## Mus musculus Cenatac Centrosomal AT-AC splicing factor

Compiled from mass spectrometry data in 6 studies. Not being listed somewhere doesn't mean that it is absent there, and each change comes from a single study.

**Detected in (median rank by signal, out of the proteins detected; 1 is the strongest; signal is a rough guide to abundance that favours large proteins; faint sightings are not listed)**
  intestinal crypts — rank 2500 of 4100 (1 study)
  immortalized bone marrow-derived macrophages — rank 3700 of 6300 (1 study)
  hematopoietic progenitor cells — rank 4200 of 6600 (1 study)

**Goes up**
  activated vs naive — primary B cells from mouse lymph nodes — quantified only in Activated control (n=3)

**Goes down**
  low-pain neuromas vs uninjured intact nerves — sciatic nerve tissue of adult mice — 1.4× (n=6)
  high-pain neuromas vs uninjured intact nerves — sciatic nerve tissue of adult mice — 1.3× (n=6)
  zygotene vs leptotene spermatocytes — sorted male germ cells from mouse testis — 1.8× (n=3)